**Danio rerio acsl4b, long-chain-fatty-acid--CoA ligase**

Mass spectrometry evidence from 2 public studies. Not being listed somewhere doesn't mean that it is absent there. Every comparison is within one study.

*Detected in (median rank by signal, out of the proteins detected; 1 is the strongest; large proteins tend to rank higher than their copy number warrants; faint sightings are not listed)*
- PAC2 cells  no. 3700 of 6400 (1 study)
- larval trunk  no. 3500 of 5700 (1 study)

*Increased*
- day 14 (stationary phase) vs day 8 (exponential phase), in zebrafish PAC2 embryonic cell line cultured cells: 1.8× (n=4)